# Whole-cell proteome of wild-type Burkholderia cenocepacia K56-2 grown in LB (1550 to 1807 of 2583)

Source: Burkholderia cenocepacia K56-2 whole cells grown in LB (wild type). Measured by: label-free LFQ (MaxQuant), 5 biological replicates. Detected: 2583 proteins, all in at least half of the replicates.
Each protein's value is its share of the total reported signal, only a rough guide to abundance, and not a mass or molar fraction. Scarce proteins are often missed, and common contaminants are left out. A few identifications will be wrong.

| rank | symbol | name | share (ppm) | seen in |
| --- | --- | --- | --- | --- |
| 1550 | BCAL1360 | Uncharacterized protein | 41 | 5/5 |
| 1551 | BCAL0620 | LacI family regulatory protein | 41 | 5/5 |
| 1552 | BCAL1280 | Hydrolase | 41 | 5/5 |
| 1553 | BCAL2202 | Iron-sulfur binding protein | 41 | 5/5 |
| 1554 | amiE | Aliphatic amidase (Acylamide amidohydrolase) | 41 | 5/5 |
| 1555 | gpsA | Glycerol-3-phosphate dehydrogenase [NAD(P)+] | 41 | 5/5 |
| 1556 | BCAL1916 | MerR family regulatory protein | 41 | 5/5 |
| 1557 | mnmA | tRNA-specific 2-thiouridylase MnmA | 40 | 5/5 |
| 1558 | pvdA | L-ornithine 5-monooxygenase | 40 | 5/5 |
| 1559 | ubiJ | Ubiquinone biosynthesis accessory factor UbiJ | 40 | 5/5 |
| 1560 | BCAL2398 | Lipoprotein | 40 | 5/5 |
| 1561 | BCAL0006 | SET domain-containing protein-lysine N-methyltransferase | 40 | 5/5 |
| 1562 | BCAL2607 | Exported protein | 40 | 5/5 |
| 1563 | BCAS0015 | Efflux system transport protein | 40 | 5/5 |
| 1564 | BCAL0122 | Histone-like nucleoid-structuring (H-NS) protein | 40 | 5/5 |
| 1565 | BCAL0816 | Exported protein | 40 | 5/5 |
| 1566 | phaA | Poly-beta-hydroxy-butyrate storage protein | 40 | 5/5 |
| 1567 | apaG | Protein ApaG | 40 | 5/5 |
| 1568 | puuB | Gamma-glutamylputrescine oxidoreductase | 40 | 5/5 |
| 1569 | waaA | 3-deoxy-D-manno-octulosonic acid transferase | 40 | 5/5 |
| 1570 | pBCA091 | Uncharacterized protein | 40 | 5/5 |
| 1571 | BCAM0184 | Lectin | 40 | 5/5 |
| 1572 | BCAM1453 | LysR family regulatory protein | 40 | 5/5 |
| 1573 | BCAL2920 | Metallo peptidase, subfamily M48A | 40 | 5/5 |
| 1574 | cpo | Non-heme chloroperoxidase | 40 | 5/5 |
| 1575 | BCAL1234 | Heat shock protein | 39 | 5/5 |
| 1576 | pstB | Phosphate ABC transporter ATP-binding protein | 39 | 5/5 |
| 1577 | BCAL0158 | Metallo-beta-lactamase superfamily protein | 39 | 5/5 |
| 1578 | erpA | Putative iron-sulfur cluster insertion protein ErpA | 39 | 5/5 |
| 1579 | BCAS0674 | RES domain-containing protein | 39 | 5/5 |
| 1580 | BCAL1488 | MerR family regulatory protein | 39 | 5/5 |
| 1581 | BCAL0939 | CENP-V/GFA domain-containing protein | 39 | 5/5 |
| 1582 | BCAL1334 | Dehydrogenase | 39 | 5/5 |
| 1583 | BCAS0620 | Phosphate regulon transcriptional regulatory protein PhoB | 39 | 5/5 |
| 1584 | BCAL2350 | Amino acid transporter exported protein | 39 | 5/5 |
| 1585 | BCAL2403 | LPS core biosynthesis protein | 39 | 5/5 |
| 1586 | ftsI | Peptidoglycan D,D-transpeptidase FtsI | 39 | 5/5 |
| 1587 | BCAM0026 | Siderophore-interacting protein | 39 | 5/5 |
| 1588 | pip | Proline iminopeptidase | 39 | 5/5 |
| 1589 | BCAL2239 | gamma-glutamyl-gamma-aminobutyrate hydrolase | 39 | 5/5 |
| 1590 | BCAM1751 | Isochorismatase | 39 | 5/5 |
| 1591 | dctD | C4-dicarboxylate transport transcriptional regulatory protein | 39 | 5/5 |
| 1592 | BCAL2241 | Hlorohydrolase | 39 | 5/5 |
| 1593 | BCAL1720 | Acyl-CoA dehydrogenase | 39 | 5/5 |
| 1594 | BCAL2132 | Extracellular solute-binding protein | 39 | 5/5 |
| 1595 | BCAL2983A | Lipoprotein | 39 | 5/5 |
| 1596 | BCAM2449 | Metallophosphoesterase protein | 39 | 5/5 |
| 1597 | rbfA | Ribosome-binding factor A | 38 | 4/5 |
| 1598 | BCAL1128 | DNA-binding protein | 38 | 5/5 |
| 1599 | BCAL1759 | Nitronate monooxygenase | 38 | 5/5 |
| 1600 | BCAL2268 | Stress protein | 38 | 5/5 |
| 1601 | BCAM1823 | S-adenosyl-L-methionine-dependent methyltransferase | 38 | 5/5 |
| 1602 | plsC | 1-acyl-SN-glycerol-3-phosphate acyltransferase | 38 | 5/5 |
| 1603 | BCAL0691 | D-glycero-beta-D-manno-heptose 1-phosphate adenylyltransferase | 38 | 5/5 |
| 1604 | BCAL0734 | Sugar transport PTS system IIa component | 38 | 5/5 |
| 1605 | BCAL1712 | Magnesium chelatase protein | 38 | 5/5 |
| 1606 | hupB | Histone-like DNA-binding phage protein | 38 | 5/5 |
| 1607 | BCAM1321 | ADP/GDP-polyphosphate phosphotransferase | 38 | 5/5 |
| 1608 | BCAL3170 | Polyketide cyclase | 38 | 5/5 |
| 1609 | BCAL0599 | Aminotransferase | 38 | 5/5 |
| 1610 | BCAS0619 | histidine kinase | 38 | 5/5 |
| 1611 | BCAM1493 | Two-component regulatory system, response regulator protein | 38 | 5/5 |
| 1612 | BCAL3194 | Membrane protein | 38 | 5/5 |
| 1613 | BCAS0098 | Exported protein | 38 | 5/5 |
| 1614 | BCAM2420 | DUF2827 domain-containing protein | 38 | 5/5 |
| 1615 | BCAM1801 | Hypothetical phage protein | 38 | 5/5 |
| 1616 | BCAS0281 | 2-hydroxy-3-oxopropionate reductase | 38 | 5/5 |
| 1617 | argA | Amino-acid acetyltransferase | 37 | 5/5 |
| 1618 | BCAM0524 | AAA family ATPase protein | 37 | 5/5 |
| 1619 | BCAM1589 | Oligo-nucleotide binding protein | 37 | 3/5 |
| 1620 | BCAL3034 | DNA translocase FtsK | 37 | 5/5 |
| 1621 | BCAM2400 | NAD dependent epimerase/dehydratase family protein | 37 | 5/5 |
| 1622 | dhT | D-hydantoinase/dihydropyrimidinase | 37 | 5/5 |
| 1623 | BCAL0676 | Short chain dehydrogenase | 37 | 5/5 |
| 1624 | BCAL1529 | Flp pilus type assembly-related protein | 37 | 5/5 |
| 1625 | moaC | Cyclic pyranopterin monophosphate synthase | 37 | 5/5 |
| 1626 | hflX | GTPase HflX | 37 | 5/5 |
| 1627 | smpB | SsrA-binding protein | 37 | 5/5 |
| 1628 | BCAM2711 | H-NS histone family protein | 37 | 5/5 |
| 1629 | recD | RecBCD enzyme subunit RecD | 37 | 5/5 |
| 1630 | BCAL2163 | Cupin superfamily protein | 37 | 5/5 |
| 1631 | BCAL2613 | Acetyltransferase | 37 | 5/5 |
| 1632 | BCAM1873 | Glyoxalase/bleomycin resistance/dioxygenase superfamily protein | 37 | 5/5 |
| 1633 | BCAL0490 | Peptidase, family M48 | 37 | 5/5 |
| 1634 | BCAM0979 | Glutathione-S-transferase | 37 | 5/5 |
| 1635 | BCAL0120 | Haloacid dehalogenase-like hydrolase | 36 | 5/5 |
| 1636 | BCAS0662 | Knr4/Smi1-like domain-containing protein | 36 | 5/5 |
| 1637 | flgL | Flagellar hook-associated protein 3 (HAP3) | 36 | 5/5 |
| 1638 | BCAM2686 | Membrane protein | 36 | 5/5 |
| 1639 | fliN | Flagellar motor switch protein FliN | 36 | 5/5 |
| 1640 | BCAL2210 | histidine kinase | 36 | 5/5 |
| 1641 | glnD | Bifunctional uridylyltransferase/uridylyl-removing enzyme | 36 | 5/5 |
| 1642 | pth | Peptidyl-tRNA hydrolase | 36 | 5/5 |
| 1643 | BCAL1927 | alanine transaminase | 36 | 5/5 |
| 1644 | BCAM2565 | Methyltransferase | 36 | 5/5 |
| 1645 | BCAL2988 | Xanthine dehydrogenase accessory protein XdhC | 36 | 5/5 |
| 1646 | BCAL0718 | Acyl-CoA dehydrogenase | 36 | 5/5 |
| 1647 | BCAM1871 | Hydroxymethylglutaryl-coenzyme A reductase family protein | 36 | 5/5 |
| 1648 | BCAL3286 | Cobalamin adenosyltransferase | 36 | 5/5 |
| 1649 | EPZ85456.1 |  | 36 | 5/5 |
| 1650 | EPZ85007.1 |  | 36 | 5/5 |
| 1651 | thrB | Homoserine kinase | 36 | 5/5 |
| 1652 | BCAL0208 | AnsC family regulatory protein | 36 | 5/5 |
| 1653 | BCAL3418 | Thioredoxin protein | 36 | 5/5 |
| 1654 | BCAM1744 | Serine peptidase, family S9 | 35 | 5/5 |
| 1655 | BCAM2434 | TetR family regulatory protein | 35 | 5/5 |
| 1656 | BCAM2209 | DUF1488 domain-containing protein | 35 | 5/5 |
| 1657 | BCAL1427 | Myo-inositol catabolism protein | 35 | 5/5 |
| 1658 | BCAM1155 | Haloacid dehalogenase | 35 | 5/5 |
| 1659 | BCAL0761 | YCII-related domain-containing protein | 35 | 4/5 |
| 1660 | BCAL0367 | Chaperone protein | 35 | 5/5 |
| 1661 | uxuA | Mannonate dehydratase | 35 | 5/5 |
| 1662 | BCAL2723 | Riboflavin biosynthesis protein | 35 | 5/5 |
| 1663 | orbJ | Ornibactin biosynthesis non-ribosomal peptide synthase | 35 | 5/5 |
| 1664 | BCAL0538 | Exported protein | 35 | 5/5 |
| 1665 | BCAL0556 | NAD dependent epimerase/dehydratase family protein | 35 | 5/5 |
| 1666 | BCAM2158 | DNA-binding protein | 35 | 5/5 |
| 1667 | BCAM0988 | Exported protein | 35 | 5/5 |
| 1668 | BCAL2448 | Phenazine biosynthesis-like protein | 35 | 5/5 |
| 1669 | BCAM2624 | Membrane protein | 35 | 5/5 |
| 1670 | BCAL3392 | Ribosomal RNA small subunit methyltransferase E | 35 | 5/5 |
| 1671 | BCAM1547 | Glyoxalase/bleomycin resistance protein/dioxygenase superfamily protein | 35 | 5/5 |
| 1672 | cobJ | Precorrin-3b C17-methyltransferase | 35 | 5/5 |
| 1673 | BCAL0725 | Thiol-disulfide oxidoreductase | 35 | 5/5 |
| 1674 | BCAL0011 | AnsC family regulatory protein | 35 | 5/5 |
| 1675 | BCAL2835 | Threonylcarbamoyl-AMP synthase | 34 | 5/5 |
| 1676 | recB | RecBCD enzyme subunit RecB | 34 | 5/5 |
| 1677 | BCAM2598 | Short-chain dehydrogenase | 34 | 5/5 |
| 1678 | BCAM1297 | Metallo peptidase, family M55 | 34 | 5/5 |
| 1679 | rnhA | Ribonuclease H | 34 | 5/5 |
| 1680 | recR | Recombination protein RecR | 34 | 5/5 |
| 1681 | BCAM2830 | Nucleoside phosphorylase domain-containing protein | 34 | 5/5 |
| 1682 | hscB | Co-chaperone protein HscB homolog | 34 | 5/5 |
| 1683 | BCAL1013 | Protein-arginine rhamnosyltransferase | 34 | 5/5 |
| 1684 | fmt | Methionyl-tRNA formyltransferase | 34 | 5/5 |
| 1685 | BCAL2203 | Cysteine-rich domain-containing protein | 34 | 5/5 |
| 1686 | msrA | Peptide methionine sulfoxide reductase MsrA | 34 | 5/5 |
| 1687 | ansB | L-asparaginase II | 34 | 5/5 |
| 1688 | BCAM0191 | Non-ribosomal peptide synthetase | 34 | 5/5 |
| 1689 | BCAL1660 | Ribose operon repressor | 34 | 5/5 |
| 1690 | BCAL1645 | Uncharacterized protein | 34 | 5/5 |
| 1691 | miaB | tRNA-2-methylthio-N(6)-dimethylallyladenosine synthase | 34 | 5/5 |
| 1692 | BCAL1088 | Exported protein | 34 | 5/5 |
| 1693 | BCAL1928 | Xcc1710-like domain-containing protein | 34 | 5/5 |
| 1694 | BCAL3018 | Uncharacterized protein | 34 | 4/5 |
| 1695 | BCAL1814 | MerR family regulatory protein | 34 | 5/5 |
| 1696 | BCAL1470 | Thioesterase | 34 | 5/5 |
| 1697 | BCAL1869 | Exported protein | 34 | 5/5 |
| 1698 | BCAM0507 | CsbD-like protein | 34 | 5/5 |
| 1699 | EPZ89967.1 |  | 34 | 5/5 |
| 1700 | BCAL2776 | tRNA threonylcarbamoyladenosine biosynthesis protein TsaE | 34 | 5/5 |
| 1701 | BCAL1471 | LuxR superfamily regulatory protein | 34 | 5/5 |
| 1702 | BCAM2284 | L-fuconate dehydratase | 33 | 5/5 |
| 1703 | BCAL2417 | DNA translocase | 33 | 5/5 |
| 1704 | cyoA | Ubiquinol oxidase subunit 2 | 33 | 5/5 |
| 1705 | sodC | Superoxide dismutase SodC | 33 | 5/5 |
| 1706 | BCAL1243 | Malonate decarboxylase gamma-subunit | 33 | 5/5 |
| 1707 | clpS | ATP-dependent Clp protease adapter protein ClpS | 33 | 5/5 |
| 1708 | BCAL0463 | Thioredoxin | 33 | 5/5 |
| 1709 | BCAM1413a | Inclusion body protein | 33 | 5/5 |
| 1710 | BCAM1803 | DNA 3'-5' helicase II | 33 | 5/5 |
| 1711 | BCAM1503 | Methyl-accepting chemotaxis protein | 33 | 5/5 |
| 1712 | BCAL2443 | GntR family regulatory protein | 33 | 5/5 |
| 1713 | BCAL1398 | Pirin-like protein | 33 | 5/5 |
| 1714 | BCAM0568 | Short chain dehydrogenase | 33 | 5/5 |
| 1715 | BCAL2909 | Long-chain acyl-CoA thioester hydrolase | 33 | 5/5 |
| 1716 | BCAS0266 | histidine kinase | 32 | 5/5 |
| 1717 | BCAM0952 | ABC transporter ATP-binding protein | 32 | 5/5 |
| 1718 | dppC | Dipeptide transport system permease protein | 32 | 5/5 |
| 1719 | BCAL2743 | Aldo/keto reductase family oxidoreductase | 32 | 5/5 |
| 1720 | BCAM1423 | AMP-binding enzyme | 32 | 5/5 |
| 1721 | rpoE1 | RNA polymerase sigma factor | 32 | 5/5 |
| 1722 | fliF | Flagellar M-ring protein | 32 | 5/5 |
| 1723 | BCAM2323 | N-methylproline demethylase | 32 | 5/5 |
| 1724 | BCAM2832 | Flavin containing amine oxidase | 32 | 5/5 |
| 1725 | BCAM2276 | FAD dependent oxidoreductase | 32 | 5/5 |
| 1726 | BCAM0378 | YjbQ family protein | 32 | 5/5 |
| 1727 | BCAL0791 | Glycosyl transferase family protein | 32 | 5/5 |
| 1728 | BCAL1083 | Exported alkaline phosphatase | 32 | 5/5 |
| 1729 | BCAM0316 | DUF4426 domain-containing protein | 32 | 5/5 |
| 1730 | BCAM2514 | 2,5-dioxovalerate dehydrogenase | 32 | 5/5 |
| 1731 | BCAL0703 | Serine peptidase, family S9 unassigned | 32 | 5/5 |
| 1732 | BCAM0307 | BON domain-containing protein | 32 | 5/5 |
| 1733 | glcD | Glycolate oxidase subunit GlcD | 31 | 5/5 |
| 1734 | secE | Protein translocase subunit SecE | 31 | 5/5 |
| 1735 | BCAL1186 | Oxidoreductase | 31 | 5/5 |
| 1736 | BCAL1844 | Lipocalin-like domain-containing protein | 31 | 5/5 |
| 1737 | BCAL2369 | Dehydrogenase | 31 | 5/5 |
| 1738 | tatB | Sec-independent protein translocase protein TatB | 31 | 5/5 |
| 1739 | BCAL3215 | Cysteine peptidase, family C44 | 31 | 5/5 |
| 1740 | aceK | Isocitrate dehydrogenase kinase/phosphatase | 31 | 5/5 |
| 1741 | BCAM0721 | O-acetylhomoserine (Thiol)-lyase | 31 | 5/5 |
| 1742 | BCAM0840 | Zinc-binding oxidoreductase | 31 | 5/5 |
| 1743 | BCAL0916 | Hydrolase protein | 31 | 5/5 |
| 1744 | trhO | tRNA uridine(34) hydroxylase | 30 | 5/5 |
| 1745 | BCAM1732 | Porin | 30 | 5/5 |
| 1746 | BCAL1457 | LysR family regulatory protein | 30 | 5/5 |
| 1747 | EPZ90616.1 |  | 30 | 5/5 |
| 1748 | BCAL2695 | DinB-like domain-containing protein | 30 | 5/5 |
| 1749 | BCAL2324 | MaoC-like domain-containing protein | 30 | 5/5 |
| 1750 | acdS | 1-aminocyclopropane-1-carboxylate deaminase | 30 | 5/5 |
| 1751 | BCAL2744 | GntR family regulatory protein | 30 | 5/5 |
| 1752 | BCAL2684 | Oxidoreductase | 30 | 5/5 |
| 1753 | BCAS0636 | Uncharacterized protein | 30 | 5/5 |
| 1754 | fdhE | Protein FdhE homolog | 30 | 5/5 |
| 1755 | BCAL0604 | Cheavy metal binding protein | 30 | 5/5 |
| 1756 | BCAL1992 | Acyl-CoA thioesterase | 30 | 5/5 |
| 1757 | BCAL1864 | Purine nucleoside phosphorylase | 30 | 5/5 |
| 1758 | BCAS0724 | peptide-methionine (R)-S-oxide reductase | 30 | 5/5 |
| 1759 | BCAL0807 | ATP-dependent protease | 30 | 4/5 |
| 1760 | wbiI | Nucleotide sugar epimerase/dehydratase | 29 | 5/5 |
| 1761 | BCAL2969a | Uncharacterized protein | 29 | 5/5 |
| 1762 | BCAL0760 | Probable lipoprotein | 29 | 5/5 |
| 1763 | BCAM0883 | Ion transporter | 29 | 5/5 |
| 1764 | hmuT | Hemin transport system, substrate-binding protein | 29 | 5/5 |
| 1765 | BCAL0150 | Nitronate monooxygenase | 29 | 5/5 |
| 1766 | BCAM0498 | Aldehyde dehydrogenase | 29 | 5/5 |
| 1767 | BCAS0259 | Sodium:dicarboxylate symporter family protein | 29 | 5/5 |
| 1768 | BCAL3444 | Membrane protein | 29 | 5/5 |
| 1769 | cyoB | Ubiquinol oxidase polypeptide I | 29 | 5/5 |
| 1770 | lgt | Phosphatidylglycerol--prolipoprotein diacylglyceryl transferase | 29 | 3/5 |
| 1771 | BCAM1933 | Cyclase | 29 | 4/5 |
| 1772 | dalK | Xylulose kinase | 29 | 5/5 |
| 1773 | ecfE | Zinc metalloprotease | 29 | 5/5 |
| 1774 | huvA | Heme receptor protein | 29 | 5/5 |
| 1775 | BCAL0437 | Methylated-DNA--protein-cysteine methyltransferase | 29 | 5/5 |
| 1776 | ahpC | Alkyl hydroperoxide reductase C | 29 | 5/5 |
| 1777 | gph | Phosphoglycolate phosphatase | 29 | 5/5 |
| 1778 | BCAL2678 | Permease protein | 29 | 5/5 |
| 1779 | BCAL2687 | Lipoprotein | 29 | 5/5 |
| 1780 | BCAM0359 | Pyridoxal-dependent decarboxylase | 29 | 5/5 |
| 1781 | fdx | 2Fe-2S ferredoxin | 28 | 4/5 |
| 1782 | paaD | Phenylacetic acid degradation protein PaaD | 28 | 5/5 |
| 1783 | BCAL0976 | RmuC family protein | 28 | 5/5 |
| 1784 | BCAM0001A | Putative zinc-finger domain-containing protein | 28 | 5/5 |
| 1785 | BCAL2316 | Exported protein | 28 | 5/5 |
| 1786 | kgtP | Alpha-ketoglutarate permease | 28 | 5/5 |
| 1787 | BCAL2023 | Membrane protein | 28 | 5/5 |
| 1788 | BCAL0427 | HTH cro/C1-type domain-containing protein | 28 | 5/5 |
| 1789 | thiL | Thiamine-monophosphate kinase | 28 | 5/5 |
| 1790 | BCAL2186 | Lipoprotein releasing system transmembrane protein | 28 | 5/5 |
| 1791 | BCAL1232 | Transcription factor zinc-finger domain-containing protein | 28 | 5/5 |
| 1792 | BCAL0937 | Galactonate dehydratase protein | 28 | 5/5 |
| 1793 | BCAL0370 | Dioxygenase subunit | 28 | 5/5 |
| 1794 | BCAM2080 | Bifunctional NMN adenylyltransferase/NUDIX hydrolase | 28 | 5/5 |
| 1795 | uppS | Isoprenyl transferase | 28 | 5/5 |
| 1796 | alc | Probable allantoicase | 28 | 4/5 |
| 1797 | BCAM2421 | DUF2827 domain-containing protein | 28 | 5/5 |
| 1798 | hyi | Hydroxypyruvate isomerase | 28 | 5/5 |
| 1799 | BCAM0892 | Molybdate-binding periplasmic protein | 28 | 5/5 |
| 1800 | BCAL3168 | Isomerase | 28 | 5/5 |
| 1801 | BCAS0126 | MarR family regulatory protein/acetyltransferase | 28 | 5/5 |
| 1802 | cobT | Nicotinate-nucleotide--dimethylbenzimidazole phosphoribosyltransferase | 28 | 5/5 |
| 1803 | BCAM0290 | Universal stress protein | 28 | 5/5 |
| 1804 | BCAL1858 | Uncharacterized protein | 27 | 5/5 |
| 1805 | trmL | tRNA (cytidine(34)-2'-O)-methyltransferase | 27 | 5/5 |
| 1806 | BCAM0722 | O-methyltransferase | 27 | 5/5 |
| 1807 | cutC | PF03932 family protein CutC | 27 | 5/5 |